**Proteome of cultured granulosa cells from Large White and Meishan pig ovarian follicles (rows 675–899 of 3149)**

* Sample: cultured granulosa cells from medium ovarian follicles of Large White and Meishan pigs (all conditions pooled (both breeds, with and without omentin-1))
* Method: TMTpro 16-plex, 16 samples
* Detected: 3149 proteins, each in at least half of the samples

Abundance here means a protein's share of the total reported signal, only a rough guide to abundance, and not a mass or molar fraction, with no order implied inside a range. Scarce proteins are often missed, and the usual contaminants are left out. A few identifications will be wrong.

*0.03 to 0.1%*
{"gene": "ACAA1", "accession": "A0A8D0SAU2", "protein_name": "Acetyl-CoA acyltransferase 1"}
{"gene": "ACADL", "accession": "P79274", "protein_name": "Long-chain specific acyl-CoA dehydrogenase, mitochondrial"}
{"gene": "ACOT7", "accession": "A0A287BB59", "protein_name": "Acyl-CoA thioesterase 7"}
{"gene": "ACOX1", "accession": "A0A480YT82", "protein_name": "Acyl-coenzyme A oxidase"}
{"gene": "ACSS1", "accession": "A0A287AT39", "protein_name": "Acetyl-coenzyme A synthetase"}
{"gene": "AGK", "accession": "B8XSJ0", "protein_name": "Acylglycerol kinase, mitochondrial"}
{"gene": "AGPS", "accession": "A0A287A3U2", "protein_name": "Alkylglycerone-phosphate synthase"}
{"gene": "AKR1A1", "accession": "P50578", "protein_name": "Aldo-keto reductase family 1 member A1"}
{"gene": "ALDOC", "accession": "A0A286ZWI1", "protein_name": "Fructose-bisphosphate aldolase"}
{"gene": "ANXA4", "accession": "P08132", "protein_name": "Annexin A4"}
{"gene": "ANXA7", "accession": "I3LEY2", "protein_name": "Annexin"}
{"gene": "AP3B1", "accession": "F1S2G1", "protein_name": "AP-3 complex subunit beta"}
{"gene": "AP3D1", "accession": "A0A5G2R519", "protein_name": "Adaptor related protein complex 3 subunit delta 1"}
{"gene": "APOOL", "accession": "A0A5G2QZI2", "protein_name": "MICOS complex subunit"}
{"gene": "AR", "accession": "Q9GKL7", "protein_name": "Androgen receptor"}
{"gene": "ARPC2", "accession": "F1SS01", "protein_name": "Arp2/3 complex 34 kDa subunit"}
{"gene": "ASNS", "accession": "F6Q1M2", "protein_name": "Asparagine synthetase [glutamine-hydrolyzing]"}
{"gene": "ATP5MF", "accession": "Q95339", "protein_name": "ATP synthase F(0) complex subunit f, mitochondrial"}
{"gene": "ATXN10", "accession": "A0A480M0G4", "protein_name": "Ataxin-10"}
{"gene": "AUH", "accession": "F1RN10", "protein_name": "AU RNA binding methylglutaconyl-CoA hydratase"}
{"gene": "CAPNS1", "accession": "P04574", "protein_name": "Calpain small subunit 1"}
{"gene": "CAPZB", "accession": "A0PFK7", "protein_name": "F-actin-capping protein subunit beta"}
{"gene": "CARS2", "accession": "A0A5G2QSE4", "protein_name": "cysteine--tRNA ligase"}
{"gene": "CCDC47", "accession": "I3LAE8", "protein_name": "PAT complex subunit CCDC47"}
{"gene": "CCT4", "accession": "A0A4X1WBL9", "protein_name": "T-complex protein 1 subunit delta"}
{"gene": "CD63", "accession": "F1SPK8", "protein_name": "Tetraspanin"}
{"gene": "CDH13", "accession": "A0A8D0USM9", "protein_name": "Cadherin-13"}
{"gene": "CDK11", "accession": "A0A5G2QF59", "protein_name": "Protein kinase domain-containing protein"}
{"gene": "CENPV", "accession": "A0A5G2R844", "protein_name": "Centromere protein V"}
{"gene": "CHD3", "accession": "A0A287BG95", "protein_name": "DNA helicase"}
{"gene": "CHMP4B", "accession": "A0A4X1T3F8", "protein_name": "Charged multivesicular body protein 4B"}
{"gene": "CHTF18", "accession": "I3LC39", "protein_name": "Chromosome transmission fidelity factor 18"}
{"gene": "CKB", "accession": "Q29594", "protein_name": "Creatine kinase B-type"}
{"gene": "CLPP", "accession": "A0A286ZRL1", "protein_name": "ATP-dependent Clp protease proteolytic subunit"}
{"gene": "COL9A1", "accession": "A0A5G2QD63", "protein_name": "Collagen type IX alpha 1 chain"}
{"gene": "COMT", "accession": "Q99028", "protein_name": "Catechol O-methyltransferase"}
{"gene": "COPG1", "accession": "A0A5G2QNM8", "protein_name": "Coatomer subunit gamma"}
{"gene": "CRAT", "accession": "A0A286ZRC3", "protein_name": "Carnitine O-acetyltransferase"}
{"gene": "CTBP1", "accession": "A0A287AM09", "protein_name": "C-terminal binding protein 1"}
{"gene": "CUTA", "accession": "A0A4X1TB30", "protein_name": "CutA divalent cation tolerance homolog"}
{"gene": "CYC1", "accession": "A0A287AZF9", "protein_name": "Cytochrome c1, heme protein, mitochondrial"}
{"gene": "DDX23", "accession": "F1SPN4", "protein_name": "RNA helicase"}
{"gene": "DDX46", "accession": "A0A5G2RAE1", "protein_name": "RNA helicase"}
{"gene": "DHFR", "accession": "P00377", "protein_name": "Dihydrofolate reductase"}
{"gene": "DLST", "accession": "Q9N0F1", "protein_name": "Dihydrolipoyllysine-residue succinyltransferase component of 2-oxoglutarate dehydrogenase complex, mitochondrial"}
{"gene": "DNAJC3", "accession": "I3LBK9", "protein_name": "DnaJ homolog subfamily C member 3"}
{"gene": "DRG2", "accession": "A0A5G2RDZ5", "protein_name": "Developmentally regulated GTP binding protein 2"}
{"gene": "DST", "accession": "A0A286ZPP2", "protein_name": "Dystonin"}
{"gene": "DTYMK", "accession": "A0A287BR54", "protein_name": "dTMP kinase"}
{"gene": "ECI1", "accession": "A0A287BFS1", "protein_name": "Enoyl-CoA delta isomerase 1"}
{"gene": "EIF3F", "accession": "A0A287ARI1", "protein_name": "Eukaryotic translation initiation factor 3 subunit F"}
{"gene": "EIF4A3", "accession": "A6M931", "protein_name": "Eukaryotic initiation factor 4A-III"}
{"gene": "EIF4G2", "accession": "A0A4X1TP96", "protein_name": "Eukaryotic translation initiation factor 4 gamma 2"}
{"gene": "ELAVL1", "accession": "D3K5N7", "protein_name": "ELAV-like protein"}
{"gene": "EPRS1", "accession": "F1S9K5", "protein_name": "Bifunctional glutamate/proline--tRNA ligase"}
{"gene": "F13A1", "accession": "K7GQL2", "protein_name": "Coagulation factor XIII A chain"}
{"gene": "FAHD2A", "accession": "A0A5G2R332", "protein_name": "Fumarylacetoacetase-like C-terminal domain-containing protein"}
{"gene": "FAP", "accession": "A0A4X1VML4", "protein_name": "Fibroblast activation protein alpha"}
{"gene": "FAT4", "accession": "A0A8W4FHP9", "protein_name": "FAT atypical cadherin 4"}
{"gene": "FKBP8", "accession": "A0A287AWK4", "protein_name": "peptidylprolyl isomerase"}
{"gene": "GAA", "accession": "F1RZ82", "protein_name": "Lysosomal alpha-glucosidase"}
{"gene": "GALNT7", "accession": "F1RIZ9", "protein_name": "Polypeptide N-acetylgalactosaminyltransferase"}
{"gene": "GFPT1", "accession": "F1SPM6", "protein_name": "glutamine--fructose-6-phosphate transaminase (isomerizing)"}
{"gene": "GMFB", "accession": "I3L5V7", "protein_name": "Glia maturation factor"}
{"gene": "GNL3L", "accession": "K7GPE3", "protein_name": "G protein nucleolar 3 like"}
{"gene": "GOLGB1", "accession": "F1SQ16", "protein_name": "Golgin B1"}
{"gene": "GPD1L", "accession": "A0A8D0R9P0", "protein_name": "Glycerol-3-phosphate dehydrogenase"}
{"gene": "GPD2", "accession": "A0A286ZKW5", "protein_name": "Glycerol-3-phosphate dehydrogenase"}
{"gene": "GPX7", "accession": "A0A287A2G6", "protein_name": "Glutathione peroxidase"}
{"gene": "GSN", "accession": "P20305", "protein_name": "Gelsolin"}
{"gene": "GTF3C1", "accession": "F1RFG1", "protein_name": "General transcription factor 3C polypeptide 1 isoform 1"}
{"gene": "H1-10", "accession": "A0A8W4FQL0", "protein_name": "H1.10 linker histone"}
{"gene": "HCFC1", "accession": "A0A8W4F7H9", "protein_name": "Host cell factor C1"}
{"gene": "HNRNPAB", "accession": "A0A287BMB6", "protein_name": "RRM domain-containing protein"}
{"gene": "HSDL1", "accession": "A0A286ZT08", "protein_name": "Inactive hydroxysteroid dehydrogenase-like protein 1"}
{"gene": "I3LFU3", "accession": "I3LFU3", "protein_name": "Uncharacterized protein"}
{"gene": "IGFBP2", "accession": "P24853", "protein_name": "Insulin-like growth factor-binding protein 2"}
{"gene": "INTS1", "accession": "I3LRU6", "protein_name": "Integrator complex subunit 1"}
{"gene": "INTS3", "accession": "F1SFW4", "protein_name": "Integrator complex subunit 3"}
{"gene": "INTS4", "accession": "F1STY6", "protein_name": "Integrator complex subunit 4"}
{"gene": "IPO7", "accession": "A0A4X1ST54", "protein_name": "Importin 7"}
{"gene": "IVD", "accession": "A0A8D0UIS6", "protein_name": "Isovaleryl-CoA dehydrogenase, mitochondrial"}
{"gene": "KAT7", "accession": "A0A480XKQ4", "protein_name": "histone acetyltransferase"}
{"gene": "KHDRBS1", "accession": "I3LP11", "protein_name": "KH RNA binding domain containing, signal transduction associated 1"}
{"gene": "KHSRP", "accession": "A0A286ZY30", "protein_name": "KH-type splicing regulatory protein"}
{"gene": "KIF16B", "accession": "A0A8D1KLH3", "protein_name": "Kinesin family member 16B"}
{"gene": "KLKB1", "accession": "A0A8D1M4K5", "protein_name": "Kallikrein B1"}
{"gene": "KRT19", "accession": "A0A480J3V8", "protein_name": "Keratin, type I cytoskeletal 19"}
{"gene": "LARS1", "accession": "A0A5G2R6F2", "protein_name": "leucine--tRNA ligase"}
{"gene": "LEMD3", "accession": "A0A0K1SB73", "protein_name": "Inner nuclear membrane protein Man1 isoform 1"}
{"gene": "LMF2", "accession": "A0A287BK80", "protein_name": "Lipase maturation factor"}
{"gene": "LRPAP1", "accession": "F1S8M9", "protein_name": "Alpha-2-macroglobulin receptor-associated protein"}
{"gene": "LUC7L2", "accession": "A0A4X1V930", "protein_name": "LUC7 like 2, pre-mRNA splicing factor"}
{"gene": "MARCKS", "accession": "A0A287BRL8", "protein_name": "Myristoylated alanine-rich C-kinase substrate"}
{"gene": "ME3", "accession": "F1STS4", "protein_name": "Malic enzyme"}
{"gene": "MFSD10", "accession": "A0A480VW61", "protein_name": "Major facilitator superfamily domain containing 10"}
{"gene": "MGST1", "accession": "P79382", "protein_name": "Microsomal glutathione S-transferase 1"}
{"gene": "MMP2", "accession": "A0A4X1U8B7", "protein_name": "72 kDa type IV collagenase"}
{"gene": "MOV10", "accession": "F1SBP9", "protein_name": "RNA helicase"}
{"gene": "MTCH2", "accession": "A0A8D0RU74", "protein_name": "Mitochondrial carrier homolog 2"}
{"gene": "MTHFD1L", "accession": "A0A287ATN5", "protein_name": "formate--tetrahydrofolate ligase"}
{"gene": "MVP", "accession": "I3LQ79", "protein_name": "Major vault protein"}
{"gene": "MYH11", "accession": "A0A287BB68", "protein_name": "Myosin-11"}
{"gene": "NBAS", "accession": "A0A8W4FKU1", "protein_name": "NBAS subunit of NRZ tethering complex"}
{"gene": "NCAPD2", "accession": "F1SLS9", "protein_name": "Condensin complex subunit 1"}
{"gene": "NDUFA10", "accession": "A0A8W4FPJ5", "protein_name": "NADH dehydrogenase [ubiquinone] 1 alpha subcomplex subunit 10, mitochondrial"}
{"gene": "NDUFA13", "accession": "A0A8D1NRT6", "protein_name": "NADH dehydrogenase [ubiquinone] 1 alpha subcomplex subunit 13"}
{"gene": "NDUFA4", "accession": "I3LJI1", "protein_name": "Cytochrome c oxidase subunit NDUFA4"}
{"gene": "NDUFAB1", "accession": "A0A287AAR5", "protein_name": "Acyl carrier protein"}
{"gene": "NDUFB9", "accession": "A0A5G2R954", "protein_name": "NADH dehydrogenase [ubiquinone] 1 beta subcomplex subunit 9"}
{"gene": "NELFCD", "accession": "A5GFY4", "protein_name": "Negative elongation factor D"}
{"gene": "NEO1", "accession": "A0A286ZR55", "protein_name": "Neogenin 1"}
{"gene": "NRP1", "accession": "A0A5G2RE32", "protein_name": "Neuropilin"}
{"gene": "NSUN2", "accession": "A0A5G2QSP5", "protein_name": "tRNA (cytosine(34)-C(5))-methyltransferase"}
{"gene": "NUDT21", "accession": "A0A8D1WK50", "protein_name": "Cleavage and polyadenylation specificity factor subunit 5"}
{"gene": "NUP54", "accession": "A0A8D1SWG1", "protein_name": "Nucleoporin 54"}
{"gene": "OPA1", "accession": "A0A286ZLB3", "protein_name": "Dynamin-like 120 kDa protein, mitochondrial"}
{"gene": "PBXIP1", "accession": "F1RGP4", "protein_name": "PBX homeobox interacting protein 1"}
{"gene": "PCCA", "accession": "P0DTA4", "protein_name": "Propionyl-CoA carboxylase alpha chain, mitochondrial"}
{"gene": "PCDH12", "accession": "F1RM49", "protein_name": "Protocadherin 12"}
{"gene": "PDAP1", "accession": "A0A287BQ14", "protein_name": "PDGFA associated protein 1"}
{"gene": "PDCD11", "accession": "A0A286ZST2", "protein_name": "Programmed cell death 11"}
{"gene": "PECR", "accession": "A0A4X1UM42", "protein_name": "Peroxisomal trans-2-enoyl-CoA reductase"}
{"gene": "PMPCA", "accession": "A0A286ZRT5", "protein_name": "Alpha-MPP"}
{"gene": "PNN", "accession": "A0A4X1SUV4", "protein_name": "Pinin"}
{"gene": "PODN", "accession": "I3LEB7", "protein_name": "Podocan"}
{"gene": "POLD1", "accession": "A0A5G2QET9", "protein_name": "DNA polymerase"}
{"gene": "POLDIP2", "accession": "I3LMX3", "protein_name": "DNA polymerase delta interacting protein 2"}
{"gene": "POLR2B", "accession": "I3LGP4", "protein_name": "DNA-directed RNA polymerase subunit beta"}
{"gene": "PPOX", "accession": "F1S197", "protein_name": "Protoporphyrinogen oxidase"}
{"gene": "PPP1CB", "accession": "P61292", "protein_name": "Serine/threonine-protein phosphatase PP1-beta catalytic subunit"}
{"gene": "PPP2R1A", "accession": "P54612", "protein_name": "Serine/threonine-protein phosphatase 2A 65 kDa regulatory subunit A alpha isoform"}
{"gene": "PRPF40A", "accession": "A0A287BHV8", "protein_name": "Pre-mRNA processing factor 40 homolog A"}
{"gene": "PRPSAP1", "accession": "F1RWP0", "protein_name": "Phosphoribosyl pyrophosphate synthetase associated protein 1"}
{"gene": "PSMA5", "accession": "F2Z5K2", "protein_name": "Proteasome subunit alpha type"}
{"gene": "PSMA7", "accession": "A0A287AT18", "protein_name": "Proteasome subunit alpha type"}
{"gene": "PSMD6", "accession": "F1SGF1", "protein_name": "26S proteasome non-ATPase regulatory subunit 6"}
{"gene": "PSMD7", "accession": "A0A287AEH0", "protein_name": "Proteasome 26S subunit, non-ATPase 7"}
{"gene": "PTGES", "accession": "Q2TJZ7", "protein_name": "Prostaglandin E synthase"}
{"gene": "PTGFRN", "accession": "F1SAY0", "protein_name": "Prostaglandin F2 receptor inhibitor"}
{"gene": "PYCR2", "accession": "F1S8R2", "protein_name": "Pyrroline-5-carboxylate reductase"}
{"gene": "QKI", "accession": "Q5W9D5", "protein_name": "KH domain-containing RNA-binding protein QKI"}
{"gene": "RAB7A", "accession": "A0A286ZMP2", "protein_name": "Ras-related protein Rab-7a"}
{"gene": "RAB8A", "accession": "F2Z5I8", "protein_name": "RAB8A, member RAS onco family"}
{"gene": "RAC1", "accession": "A0A8W4FI56", "protein_name": "Ras-related C3 botulinum toxin substrate 1"}
{"gene": "RAP1GDS1", "accession": "I3LQI9", "protein_name": "Rap1 GTPase-GDP dissociation stimulator 1"}
{"gene": "RARS2", "accession": "A0A8D0NN87", "protein_name": "Probable arginine--tRNA ligase, mitochondrial"}
{"gene": "RCC2", "accession": "F1SUQ8", "protein_name": "Regulator of chromosome condensation 2"}
{"gene": "RELN", "accession": "F1SB50", "protein_name": "Reelin"}
{"gene": "RNPEP", "accession": "A0A287AM26", "protein_name": "Aminopeptidase B isoform a"}
{"gene": "RPL10", "accession": "Q29195", "protein_name": "Large ribosomal subunit protein uL16"}
{"gene": "RPL12", "accession": "A0A4X1U700", "protein_name": "Large ribosomal subunit protein uL11"}
{"gene": "RPL13", "accession": "I3LSD3", "protein_name": "60S ribosomal protein L13"}
{"gene": "RPL13A", "accession": "Q95307", "protein_name": "Large ribosomal subunit protein uL13"}
{"gene": "RPL17", "accession": "A0A287B386", "protein_name": "Large ribosomal subunit protein uL22"}
{"gene": "RPL28", "accession": "A0A287AJT7", "protein_name": "Large ribosomal subunit protein eL28"}
{"gene": "RPL30", "accession": "A0A4X1TXJ8", "protein_name": "Large ribosomal subunit protein eL30"}
{"gene": "RPL5", "accession": "A0A4X1U3N9", "protein_name": "Large ribosomal subunit protein uL18"}
{"gene": "RPL7A", "accession": "A0A287BM53", "protein_name": "60S ribosomal protein L7a"}
{"gene": "RPS16", "accession": "Q29201", "protein_name": "Small ribosomal subunit protein uS9"}
{"gene": "RPS18", "accession": "P62272", "protein_name": "Small ribosomal subunit protein uS13"}
{"gene": "RPS4X", "accession": "A0A287B771", "protein_name": "40S ribosomal protein S4"}
{"gene": "RPS6", "accession": "F2Z5Q6", "protein_name": "40S ribosomal protein S6"}
{"gene": "SCARB1", "accession": "Q8SQC1", "protein_name": "Scavenger receptor class B member 1"}
{"gene": "SEC23A", "accession": "F1SHL3", "protein_name": "Protein transport protein SEC23"}
{"gene": "SEL1L", "accession": "A0A4X1SYF7", "protein_name": "SEL1L adaptor subunit of ERAD E3 ubiquitin ligase"}
{"gene": "SELENON", "accession": "F1STT5", "protein_name": "Selenoprotein N"}
{"gene": "SLC25A1", "accession": "A0A5G2QHR5", "protein_name": "Citrate transport protein"}
{"gene": "SLC25A12", "accession": "F1S086", "protein_name": "Calcium-binding mitochondrial carrier protein Aralar1"}
{"gene": "SLC3A2", "accession": "A0A5G2R2T5", "protein_name": "Solute carrier family 3 member 2"}
{"gene": "SMC4", "accession": "A0A4X1VG91", "protein_name": "Structural maintenance of chromosomes protein"}
{"gene": "SMCHD1", "accession": "I3L5I4", "protein_name": "Structural maintenance of chromosomes flexible hinge domain containing 1"}
{"gene": "SNRNP40", "accession": "A0A480U2S8", "protein_name": "Small nuclear ribonucleoprotein U5 subunit 40"}
{"gene": "SNRPB", "accession": "A0A4X1USC1", "protein_name": "Small nuclear ribonucleoprotein-associated protein"}
{"gene": "SNRPD3", "accession": "F2Z4Y0", "protein_name": "Small nuclear ribonucleoprotein Sm D3"}
{"gene": "SRSF1", "accession": "Q3YLA6", "protein_name": "Serine/arginine-rich splicing factor 1"}
{"gene": "SSR4", "accession": "K7GK90", "protein_name": "Translocon-associated protein subunit delta"}
{"gene": "STAT1", "accession": "Q764M5", "protein_name": "Signal transducer and activator of transcription 1"}
{"gene": "STK3", "accession": "A0A287AUI9", "protein_name": "Serine/threonine-protein kinase 3"}
{"gene": "SULT1E1", "accession": "A0A286ZW98", "protein_name": "Sulfotransferase"}
{"gene": "SYNCRIP", "accession": "A0A4X1VEP2", "protein_name": "Synaptotagmin binding cytoplasmic RNA interacting protein"}
{"gene": "TBL3", "accession": "A0A287ADD1", "protein_name": "Transducin beta like 3"}
{"gene": "TBRG4", "accession": "Q7YS91", "protein_name": "FAST kinase domain-containing protein 4"}
{"gene": "TCERG1", "accession": "A0A286ZQH3", "protein_name": "Transcription elongation regulator 1"}
{"gene": "TELO2", "accession": "A0A287AD90", "protein_name": "Telomere length regulation protein TEL2 homolog"}
{"gene": "TEX10", "accession": "A0A287AR35", "protein_name": "Testis expressed 10"}
{"gene": "THOC5", "accession": "A0A287AR63", "protein_name": "THO complex 5"}
{"gene": "TM9SF4", "accession": "A0A287BSC9", "protein_name": "Transmembrane 9 superfamily member"}
{"gene": "TMED1", "accession": "A0A287BCX9", "protein_name": "Transmembrane emp24 domain-containing protein 1"}
{"gene": "TMEM33", "accession": "A0A4X1UR13", "protein_name": "Transmembrane protein 33"}
{"gene": "TMX4", "accession": "I3LB23", "protein_name": "Thioredoxin related transmembrane protein 4"}
{"gene": "TOP1", "accession": "I3LHM3", "protein_name": "DNA topoisomerase I"}
{"gene": "TTLL12", "accession": "A0A5G2QLE8", "protein_name": "Tubulin tyrosine ligase like 12"}
{"gene": "UBE2L3", "accession": "B8Y648", "protein_name": "E2 ubiquitin-conjugating enzyme"}
{"gene": "UBTF", "accession": "A0A287BRK7", "protein_name": "Upstream binding transcription factor"}
{"gene": "UQCR10", "accession": "Q2EN79", "protein_name": "Complex III subunit 9"}
{"gene": "USP14", "accession": "I3LIN5", "protein_name": "Ubiquitin carboxyl-terminal hydrolase"}
{"gene": "USP9X", "accession": "A0A287ACW6", "protein_name": "ubiquitinyl hydrolase 1"}
{"gene": "YLPM1", "accession": "F1S2T2", "protein_name": "YLP motif containing 1"}
{"gene": "YWHAB", "accession": "A0A8W4F8H5", "protein_name": "14-3-3 protein beta/alpha"}

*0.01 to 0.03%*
{"gene_name": "A0A4X1SYQ3", "protein_id": "A0A4X1SYQ3", "description": "EF-hand domain-containing protein"}
{"gene_name": "ABCC1", "protein_id": "A0A287ABK7", "description": "Multidrug resistance-associated protein 1"}
{"gene_name": "ATP6V1A", "protein_id": "Q29048", "description": "V-type proton ATPase catalytic subunit A"}
{"gene_name": "COPG2", "protein_id": "F1SNE9", "description": "Coatomer subunit gamma"}
{"gene_name": "ELMOD2", "protein_id": "A0A8D0S3S4", "description": "ELMO domain containing 2"}
{"gene_name": "FLOT1", "protein_id": "Q767L6", "description": "Flotillin-1"}
{"gene_name": "FOXO1", "protein_id": "A4L7N3", "description": "Forkhead box protein O1"}
{"gene_name": "HNRNPH2", "protein_id": "A0A287A9H4", "description": "Heterogeneous nuclear ribonucleoprotein H2"}
{"gene_name": "ING5", "protein_id": "A0A480QB10", "description": "Inhibitor of growth protein"}
{"gene_name": "ITGB3", "protein_id": "Q95JH1", "description": "Integrin beta"}
{"gene_name": "MDH1", "protein_id": "P11708", "description": "Malate dehydrogenase, cytoplasmic"}
{"gene_name": "MECR", "protein_id": "A0A5G2R0S9", "description": "Enoyl-[acyl-carrier-protein] reductase, mitochondrial"}
{"gene_name": "NCSTN", "protein_id": "A0A286ZSI3", "description": "Nicastrin"}
{"gene_name": "NDUFB6", "protein_id": "Q29259", "description": "NADH dehydrogenase [ubiquinone] 1 beta subcomplex subunit 6"}
{"gene_name": "NIPSNAP2", "protein_id": "A0A287ABB8", "description": "Nipsnap homolog 2"}
{"gene_name": "NUP62", "protein_id": "A0A287AZ57", "description": "Nucleoporin 62"}
{"gene_name": "PSMD13", "protein_id": "A0A4X1VZI2", "description": "26S proteasome non-ATPase regulatory subunit 13"}
{"gene_name": "RAB5C", "protein_id": "A0A4X1U6G7", "description": "RAB5C, member RAS onco family"}
{"gene_name": "SPTLC1", "protein_id": "F1RN05", "description": "Serine palmitoyltransferase 1"}
{"gene_name": "ST3GAL4", "protein_id": "A0A287B479", "description": "ST3 beta-galactoside alpha-2,3-sialyltransferase 4"}
{"gene_name": "STOM", "protein_id": "A0A287B310", "description": "Stomatin"}
{"gene_name": "TMLHE", "protein_id": "F1RZS1", "description": "Trimethyllysine dioxygenase, mitochondrial"}
{"gene_name": "UGGT1", "protein_id": "A0A8D1UC68", "description": "UDP-glucose glycoprotein glucosyltransferase 1"}
{"gene_name": "VAMP3", "protein_id": "A0A287BEC7", "description": "Vesicle-associated membrane protein 3"}
{"gene_name": "ZMYM4", "protein_id": "A0A286ZKB5", "description": "Zinc finger MYM-type containing 4"}